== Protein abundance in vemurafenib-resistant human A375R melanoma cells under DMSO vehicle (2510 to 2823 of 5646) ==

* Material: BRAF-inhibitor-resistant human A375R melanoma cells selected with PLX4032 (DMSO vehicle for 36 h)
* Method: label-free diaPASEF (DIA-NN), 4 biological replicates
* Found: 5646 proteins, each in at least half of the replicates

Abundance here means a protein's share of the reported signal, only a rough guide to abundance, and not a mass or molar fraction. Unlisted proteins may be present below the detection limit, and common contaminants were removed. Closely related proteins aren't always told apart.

CIAO1 (Probable cytosolic iron-sulfur protein assembly protein CIAO1): 61 ppm; SMARCA2 (SWI/SNF-related matrix-associated actin-dependent regulator of chromatin subfamily A member 2): 61 ppm; CZIB (CXXC motif containing zinc binding protein): 61 ppm; SPTLC1 (Serine palmitoyltransferase 1): 61 ppm; GTF3C3 (General transcription factor 3C polypeptide 3): 61 ppm; SOX5 (Transcription factor SOX-5): 61 ppm; PRXL2A (Peroxiredoxin-like 2A): 61 ppm; GDAP1 (Ganglioside-induced differentiation-associated protein 1): 61 ppm; POGZ (Pogo transposable element with ZNF domain): 61 ppm; HMGCS1 (Hydroxymethylglutaryl-CoA synthase, cytoplasmic): 61 ppm; RSL24D1 (Probable ribosome biogenesis protein RLP24): 61 ppm; DPH2 (2-(3-amino-3-carboxypropyl)histidine synthase subunit 2): 61 ppm; DERL2 (Derlin-2): 60 ppm; AP3B1 (AP-3 complex subunit beta-1): 60 ppm; UFC1 (Ubiquitin-fold modifier-conjugating enzyme 1): 60 ppm; PPP4R2 (Serine/threonine-protein phosphatase 4 regulatory subunit 2): 60 ppm; BRAT1 (Integrator complex assembly factor BRAT1): 60 ppm; EXOSC5 (Exosome complex component RRP46): 60 ppm; FIBP (Acidic fibroblast growth factor intracellular-binding protein): 60 ppm; TBC1D4 (TBC1 domain family member 4): 60 ppm; GOLIM4 (Golgi integral membrane protein 4): 60 ppm; DHX8 (ATP-dependent RNA helicase DHX8): 60 ppm; CPNE8 (Copine-8): 60 ppm; RTF1 (RNA polymerase-associated protein RTF1 homolog): 60 ppm; MYH14 (Myosin-14): 60 ppm; AQR (RNA helicase aquarius): 60 ppm; TUBGCP2 (Gamma-tubulin complex component 2): 60 ppm; NCOR2 (Nuclear receptor corepressor 2): 60 ppm.
CD96 (T-cell surface protein tactile): 60 ppm; RIF1 (Telomere-associated protein RIF1): 60 ppm; SELENOH (Selenoprotein H): 60 ppm; SEC24A (Protein transport protein Sec24A): 60 ppm; C11orf54 (Ester hydrolase C11orf54): 60 ppm; GPX8 (Probable glutathione peroxidase 8): 60 ppm; IGBP1 (Immunoglobulin-binding protein 1): 60 ppm; DUS3L (tRNA-dihydrouridine(47) synthase [NAD(P)(+)]-like): 60 ppm; ECI2 (Enoyl-CoA delta isomerase 2): 60 ppm; MPRIP (Myosin phosphatase Rho-interacting protein): 60 ppm; MNAT1 (CDK-activating kinase assembly factor MAT1): 60 ppm; DECR1 (2,4-dienoyl-CoA reductase [(3E)-enoyl-CoA-producing], mitochondrial): 60 ppm; NGDN (Neuroguidin): 59 ppm; ABT1 (Activator of basal transcription 1): 59 ppm; POLR2D (DNA-directed RNA polymerase II subunit RPB4): 59 ppm; MRPL41 (Large ribosomal subunit protein mL41): 59 ppm; GEMIN6 (Gem-associated protein 6): 59 ppm; AP2S1 (AP-2 complex subunit sigma): 59 ppm; SLC4A1AP (Kanadaptin): 59 ppm; BID (BH3-interacting domain death agonist): 59 ppm; WDR6 (tRNA (34-2'-O)-methyltransferase regulator WDR6): 59 ppm; CPT2 (Carnitine O-palmitoyltransferase 2, mitochondrial): 59 ppm; SLC2A3 (Solute carrier family 2, facilitated glucose transporter member 3): 59 ppm; XPO7 (Exportin-7): 59 ppm; CHTF18 (Chromosome transmission fidelity protein 18 homolog): 59 ppm; LCMT1 (Leucine carboxyl methyltransferase 1): 59 ppm; TFB1M (Dimethyladenosine transferase 1, mitochondrial): 59 ppm; C1orf122 (Uncharacterized protein C1orf122): 59 ppm.
MLF2 (Myeloid leukemia factor 2): 59 ppm; ERVK3-1 (Endogenous retrovirus group K3 member 1): 59 ppm; DPF2 (Zinc finger protein ubi-d4): 59 ppm; CSK (Tyrosine-protein kinase CSK): 59 ppm; CNBP (CCHC-type zinc finger nucleic acid binding protein): 59 ppm; SLC20A1 (Sodium-dependent phosphate transporter 1): 59 ppm; DNAAF5 (Dynein axonemal assembly factor 5): 59 ppm; UBE2O ((E3-independent) E2 ubiquitin-conjugating enzyme): 59 ppm; WNK1 (Serine/threonine-protein kinase WNK1): 59 ppm; AKAP8L (A-kinase anchor protein 8-like): 59 ppm; PDE1C (Dual specificity calcium/calmodulin-dependent 3',5'-cyclic nucleotide phosphodiesterase 1C): 59 ppm; NT5DC3 (5'-nucleotidase domain-containing protein 3): 59 ppm; PREP (Prolyl endopeptidase): 59 ppm; SWAP70 (Switch-associated protein 70): 59 ppm; RPIA (Ribose-5-phosphate isomerase): 58 ppm; VRK1 (Serine/threonine-protein kinase VRK1): 58 ppm; GUK1 (Guanylate kinase): 58 ppm; EIF4E2 (Eukaryotic translation initiation factor 4E type 2): 58 ppm; OSTF1 (Osteoclast-stimulating factor 1): 58 ppm; MAGT1 (Dolichyl-diphosphooligosaccharide--protein glycosyltransferase subunit MAGT1): 58 ppm; CYB5R1 (NADH-cytochrome b5 reductase 1): 58 ppm; MRPL18 (Large ribosomal subunit protein uL18m): 58 ppm; ARID1A (AT-rich interactive domain-containing protein 1A): 58 ppm; RFC1 (Replication factor C subunit 1): 58 ppm; BCAR3 (Breast cancer anti-estrogen resistance protein 3): 58 ppm; NAB2 (NGFI-A-binding protein 2): 58 ppm; POLR1A (DNA-directed RNA polymerase I subunit RPA1): 58 ppm; RBM42 (RNA-binding protein 42): 58 ppm.
ZNF598 (E3 ubiquitin-protein ligase ZNF598): 58 ppm; GOLM2 (Protein GOLM2): 58 ppm; PPWD1 (Peptidylprolyl isomerase domain and WD repeat-containing protein 1): 58 ppm; MRPL14 (Large ribosomal subunit protein uL14m): 58 ppm; TBK1 (Serine/threonine-protein kinase TBK1): 58 ppm; ATE1 (Arginyl-tRNA--protein transferase 1): 58 ppm; PPP4R3A (Serine/threonine-protein phosphatase 4 regulatory subunit 3A): 58 ppm; FERMT2 (Fermitin family homolog 2): 58 ppm; IRF2BP2 (Interferon regulatory factor 2-binding protein 2): 58 ppm; STAT3 (Signal transducer and activator of transcription 3): 58 ppm; SNAP23 (Synaptosomal-associated protein 23): 58 ppm; CRLF3 (Cytokine receptor-like factor 3): 58 ppm; SHC1 (SHC-transforming protein 1): 58 ppm; PNKD (Probable thioesterase PNKD): 58 ppm; LSS (Lanosterol synthase): 58 ppm; CDH13 (Cadherin-13): 58 ppm; MDN1 (Midasin): 57 ppm; FAHD1 (Oxaloacetate tautomerase FAHD1, mitochondrial): 57 ppm; SIPA1 (Signal-induced proliferation-associated protein 1): 57 ppm; NDUFA7 (NADH dehydrogenase [ubiquinone] 1 alpha subcomplex subunit 7): 57 ppm; TEX30 (Testis-expressed protein 30): 57 ppm; UBE2G2 (Ubiquitin-conjugating enzyme E2 G2): 57 ppm; CCNH (Cyclin-H): 57 ppm; MRPL55 (Large ribosomal subunit protein mL55): 57 ppm; MGST3 (Glutathione S-transferase 3, mitochondrial): 57 ppm; NFS1 (Cysteine desulfurase): 57 ppm; COX7A2L (Cytochrome c oxidase subunit 7A2-like, mitochondrial): 57 ppm; NFKB1 (Nuclear factor NF-kappa-B p105 subunit): 57 ppm.
GOLGA2 (Golgin subfamily A member 2): 57 ppm; AHR (Aryl hydrocarbon receptor): 57 ppm; MRPL17 (Large ribosomal subunit protein bL17m): 57 ppm; EHD3 (EH domain-containing protein 3): 57 ppm; TPX2 (Targeting protein for Xklp2): 57 ppm; LZIC (Protein LZIC): 57 ppm; SMG1 (Serine/threonine-protein kinase SMG1): 57 ppm; OAS3 (2'-5'-oligoadenylate synthase 3): 57 ppm; COG4 (Conserved oligomeric Golgi complex subunit 4): 57 ppm; IVD (Isovaleryl-CoA dehydrogenase, mitochondrial): 57 ppm; POLR1B (DNA-directed RNA polymerase I subunit RPA2): 57 ppm; MAN2B1 (Lysosomal alpha-mannosidase): 56 ppm; GCLC (Glutamate--cysteine ligase catalytic subunit): 56 ppm; AP3M1 (AP-3 complex subunit mu-1): 56 ppm; TBC1D24 (TBC1 domain family member 24): 56 ppm; SPG21 (Maspardin): 56 ppm; SAP30BP (SAP30-binding protein): 56 ppm; LPCAT1 (Lysophosphatidylcholine acyltransferase 1): 56 ppm; KCTD3 (BTB/POZ domain-containing protein KCTD3): 56 ppm; SBNO1 (Protein strawberry notch homolog 1): 56 ppm; RRAGC (Ras-related GTP-binding protein C): 56 ppm; RIC8A (Chaperone Ric-8A): 56 ppm; ERLEC1 (Endoplasmic reticulum lectin 1): 56 ppm; MORF4L2 (Mortality factor 4-like protein 2): 56 ppm; NIT1 (Deaminated glutathione amidase): 56 ppm; TBC1D17 (TBC1 domain family member 17): 56 ppm; NDUFAF4 (NADH dehydrogenase [ubiquinone] 1 alpha subcomplex assembly factor 4): 56 ppm; ACSS2 (Acetyl-coenzyme A synthetase, cytoplasmic): 56 ppm.
IFIT5 (Interferon-induced protein with tetratricopeptide repeats 5): 56 ppm; PPM1F (Protein phosphatase 1F): 56 ppm; COA7 (Cytochrome c oxidase assembly factor 7): 56 ppm; TTC9C (Tetratricopeptide repeat protein 9C): 56 ppm; NEK7 (Serine/threonine-protein kinase Nek7): 56 ppm; SLC35B2 (Adenosine 3'-phospho 5'-phosphosulfate transporter 1): 56 ppm; PKN2 (Serine/threonine-protein kinase N2): 56 ppm; NT5C2 (Cytosolic purine 5'-nucleotidase): 56 ppm; YJU2 (Splicing factor YJU2): 56 ppm; PHAX (Phosphorylated adapter RNA export protein): 56 ppm; GIGYF2 (GRB10-interacting GYF protein 2): 56 ppm; TOX4 (TOX high mobility group box family member 4): 56 ppm; MRM1 (rRNA methyltransferase 1, mitochondrial): 56 ppm; PLCB3 (1-phosphatidylinositol 4,5-bisphosphate phosphodiesterase beta-3): 56 ppm; UBE2H (Ubiquitin-conjugating enzyme E2 H): 56 ppm; ITGAV (Integrin alpha-V): 56 ppm; XPO4 (Exportin-4): 56 ppm; CD81 (CD81 antigen): 55 ppm; TRMT1L (tRNA (guanine(27)-N(2))-dimethyltransferase): 55 ppm; AKT3 (RAC-gamma serine/threonine-protein kinase): 55 ppm; TIMM17B (Mitochondrial import inner membrane translocase subunit Tim17-B): 55 ppm; TOP1MT (DNA topoisomerase I, mitochondrial): 55 ppm; KDM1A (Lysine-specific histone demethylase 1A): 55 ppm; DHODH (Dihydroorotate dehydrogenase (quinone), mitochondrial): 55 ppm; ELP1 (Elongator complex protein 1): 55 ppm; NPC2 (NPC intracellular cholesterol transporter 2): 55 ppm; SMARCD2 (SWI/SNF-related matrix-associated actin-dependent regulator of chromatin subfamily D member 2): 55 ppm; WASHC5 (WASH complex subunit 5): 55 ppm.
PAWR (PRKC apoptosis WT1 regulator protein): 55 ppm; MRPS33 (Small ribosomal subunit protein mS33): 55 ppm; UTP25 (U3 small nucleolar RNA-associated protein 25 homolog): 55 ppm; RAB5B (Ras-related protein Rab-5B): 55 ppm; DNM1 (Dynamin-1): 55 ppm; GNL1 (Guanine nucleotide-binding protein-like 1): 55 ppm; CYP51A1 (Lanosterol 14-alpha demethylase): 55 ppm; CDK5RAP3 (CDK5 regulatory subunit-associated protein 3): 55 ppm; SDF2L1 (Stromal cell-derived factor 2-like protein 1): 55 ppm; WBP4 (WW domain-binding protein 4): 55 ppm; MMAB (Corrinoid adenosyltransferase MMAB): 55 ppm; FERMT1 (Fermitin family homolog 1): 55 ppm; TMEM30A (Cell cycle control protein 50A): 55 ppm; SERPINB8 (Serpin B8): 55 ppm; HMBS (Porphobilinogen deaminase): 55 ppm; FKBP9 (Peptidyl-prolyl cis-trans isomerase FKBP9): 55 ppm; TRMT2A (tRNA (uracil-5-)-methyltransferase homolog A): 55 ppm; ADO (2-aminoethanethiol dioxygenase): 55 ppm; PPP1R2 (Protein phosphatase inhibitor 2): 55 ppm; SNX12 (Sorting nexin-12): 55 ppm; CETN2 (Centrin-2): 55 ppm; ETFDH (Electron transfer flavoprotein-ubiquinone oxidoreductase, mitochondrial): 55 ppm; CCDC6 (Coiled-coil domain-containing protein 6): 55 ppm; S100B (Protein S100-B): 55 ppm; SYAP1 (Synapse-associated protein 1): 55 ppm; MAP2K3 (Dual specificity mitogen-activated protein kinase kinase 3): 55 ppm; COPS6 (COP9 signalosome complex subunit 6): 55 ppm; GOLGA4 (Golgin subfamily A member 4): 55 ppm.
STAG1 (Cohesin subunit SA-1): 55 ppm; PPP2R5C (Serine/threonine-protein phosphatase 2A 56 kDa regulatory subunit gamma isoform): 55 ppm; ABI1 (Abl interactor 1): 55 ppm; NUP58 (Nucleoporin p58/p45): 55 ppm; CMTR1 (Cap-specific mRNA (nucleoside-2'-O-)-methyltransferase 1): 55 ppm; ERCC5 (DNA excision repair protein ERCC-5): 55 ppm; PCDH1 (Protocadherin-1): 55 ppm; DNPEP (Aspartyl aminopeptidase): 55 ppm; PAK4 (Serine/threonine-protein kinase PAK 4): 55 ppm; PDCD4 (Programmed cell death protein 4): 55 ppm; PPP2R5D (Serine/threonine-protein phosphatase 2A 56 kDa regulatory subunit delta isoform): 55 ppm; VPS4B (Vacuolar protein sorting-associated protein 4B): 55 ppm; MRPL43 (Large ribosomal subunit protein mL43): 55 ppm; PBRM1 (Protein polybromo-1): 55 ppm; LTV1 (Protein LTV1 homolog): 54 ppm; GINS2 (DNA replication complex GINS protein PSF2): 54 ppm; PGM3 (Phosphoacetylglucosamine mutase): 54 ppm; DPP9 (Dipeptidyl peptidase 9): 54 ppm; NUDT4 (Diphosphoinositol polyphosphate phosphohydrolase 2): 54 ppm; MRPL46 (Large ribosomal subunit protein mL46): 54 ppm; CYB5A (Cytochrome b5): 54 ppm; WBP2 (WW domain-binding protein 2): 54 ppm; VPS25 (Vacuolar protein-sorting-associated protein 25): 54 ppm; TACO1 (Translational activator of cytochrome c oxidase 1): 54 ppm; ACAA2 (3-ketoacyl-CoA thiolase, mitochondrial): 54 ppm; LNPEP (Leucyl-cystinyl aminopeptidase): 54 ppm; IDH3G (Isocitrate dehydrogenase [NAD] subunit gamma, mitochondrial): 54 ppm; GBF1 (Golgi-specific brefeldin A-resistance guanine nucleotide exchange factor 1): 54 ppm.
RCOR1 (REST corepressor 1): 54 ppm; SLC4A7 (Sodium bicarbonate cotransporter 3): 54 ppm; TPP1 (Tripeptidyl-peptidase 1): 54 ppm; DRAP1 (Dr1-associated corepressor): 54 ppm; SNAP29 (Synaptosomal-associated protein 29): 54 ppm; RIOK1 (Serine/threonine-protein kinase RIO1): 54 ppm; TTYH3 (Protein tweety homolog 3): 54 ppm; UBAP2 (Ubiquitin-associated protein 2): 54 ppm; RAD23A (UV excision repair protein RAD23 homolog A): 54 ppm; MT2A/MT1G/MT1X (Metallothionein-2): 54 ppm; WDR33 (pre-mRNA 3' end processing protein WDR33): 54 ppm; SNX6 (Sorting nexin-6): 54 ppm; NUP188 (Nucleoporin NUP188): 54 ppm; ECHDC1 (Ethylmalonyl-CoA decarboxylase): 54 ppm; SH3BGRL (Adapter SH3BGRL): 54 ppm; MRPL27 (Large ribosomal subunit protein bL27m): 54 ppm; PLRG1 (Pleiotropic regulator 1): 54 ppm; THUMPD3 (tRNA (guanine(6)-N(2))-methyltransferase THUMP3): 53 ppm; CHMP2B (Charged multivesicular body protein 2b): 53 ppm; AACS (Acetoacetyl-CoA synthetase): 53 ppm; ACADSB (Short/branched chain specific acyl-CoA dehydrogenase, mitochondrial): 53 ppm; CCNB1 (G2/mitotic-specific cyclin-B1): 53 ppm; CBX1 (Chromobox protein homolog 1): 53 ppm; PHLDB2 (Pleckstrin homology-like domain family B member 2): 53 ppm; UFSP2 (Ufm1-specific protease 2): 53 ppm; ERCC6L (DNA excision repair protein ERCC-6-like): 53 ppm; FECH (Ferrochelatase, mitochondrial): 53 ppm; PLSCR1 (Phospholipid scramblase 1): 53 ppm.
HGH1 (Protein HGH1 homolog): 53 ppm; CDC23 (Cell division cycle protein 23 homolog): 53 ppm; RABEP1 (Rab GTPase-binding effector protein 1): 53 ppm; ZNF638 (Zinc finger protein 638): 53 ppm; DDX41 (Probable ATP-dependent RNA helicase DDX41): 53 ppm; FLYWCH2 (FLYWCH family member 2): 53 ppm; TRNT1 (CCA tRNA nucleotidyltransferase 1, mitochondrial): 53 ppm; COX15 (Heme A synthase COX15): 53 ppm; IPO8 (Importin-8): 53 ppm; ORC1 (Origin recognition complex subunit 1): 53 ppm; SEC24D (Protein transport protein Sec24D): 53 ppm; UBL4A (Ubiquitin-like protein 4A): 53 ppm; ECSIT (Evolutionarily conserved signaling intermediate in Toll pathway, mitochondrial): 53 ppm; SV2A (Synaptic vesicle glycoprotein 2A): 53 ppm; EIF4G3 (Eukaryotic translation initiation factor 4 gamma 3): 53 ppm; THOC5 (THO complex subunit 5): 53 ppm; RMC1 (Regulator of MON1-CCZ1 complex): 53 ppm; WDR70 (WD repeat-containing protein 70): 53 ppm; OSBPL3 (Oxysterol-binding protein-related protein 3): 53 ppm; DDX50 (ATP-dependent RNA helicase DDX50): 53 ppm; ISY1 (Pre-mRNA-splicing factor ISY1 homolog): 53 ppm; COPS7A (COP9 signalosome complex subunit 7a): 53 ppm; APIP (Methylthioribulose-1-phosphate dehydratase): 53 ppm; UNC45A (Protein unc-45 homolog A): 53 ppm; FAH (Fumarylacetoacetase): 53 ppm; TUBGCP3 (Gamma-tubulin complex component 3): 53 ppm; PCK2 (Phosphoenolpyruvate carboxykinase [GTP], mitochondrial): 53 ppm; TOR2A (Torsin-2A): 53 ppm, detected in 3 of 4.
LENG8 (Leukocyte receptor cluster member 8): 53 ppm; BCAT2 (Branched-chain-amino-acid aminotransferase, mitochondrial): 53 ppm; CISD1 (CDGSH iron-sulfur domain-containing protein 1): 53 ppm; MEA1 (Male-enhanced antigen 1): 53 ppm; CMC2 (COX assembly mitochondrial protein 2 homolog): 53 ppm; LEMD2 (LEM domain-containing protein 2): 53 ppm; EXOC3 (Exocyst complex component 3): 53 ppm; ZGPAT (Zinc finger CCCH-type with G patch domain-containing protein): 52 ppm; ASAH1 (Acid ceramidase): 52 ppm; PBXIP1 (Pre-B-cell leukemia transcription factor-interacting protein 1): 52 ppm; HDDC2 (5'-deoxynucleotidase HDDC2): 52 ppm; PEX14 (Peroxisomal membrane protein PEX14): 52 ppm; PRPF38A (Pre-mRNA-splicing factor 38A): 52 ppm; DIS3L2 (DIS3-like exonuclease 2): 52 ppm; TIMMDC1 (Complex I assembly factor TIMMDC1, mitochondrial): 52 ppm; MRPL48 (Large ribosomal subunit protein mL48): 52 ppm; GSDME (Gasdermin-E): 52 ppm; XRCC4 (DNA repair protein XRCC4): 52 ppm; TBC1D13 (TBC1 domain family member 13): 52 ppm; NFKB2 (Nuclear factor NF-kappa-B p100 subunit): 52 ppm; RAP2C (Ras-related protein Rap-2c): 52 ppm; PTK2 (Focal adhesion kinase 1): 52 ppm; MAIP1 (m-AAA protease-interacting protein 1, mitochondrial): 52 ppm; TRIP11 (Thyroid receptor-interacting protein 11): 52 ppm; DOCK7 (Dedicator of cytokinesis protein 7): 52 ppm; GSKIP (GSK3B-interacting protein): 52 ppm; DDX49 (Probable ATP-dependent RNA helicase DDX49): 52 ppm; GAMT (Guanidinoacetate N-methyltransferase): 52 ppm.
SRPK2 (SRSF protein kinase 2): 52 ppm; ZMYND8 (MYND-type zinc finger-containing chromatin reader ZMYND8): 52 ppm; NAA40 (N-alpha-acetyltransferase 40): 52 ppm; NPRL3 (GATOR1 complex protein NPRL3): 52 ppm; THG1L (Probable tRNA(His) guanylyltransferase): 52 ppm; SELENOT (Thioredoxin reductase-like selenoprotein T): 52 ppm.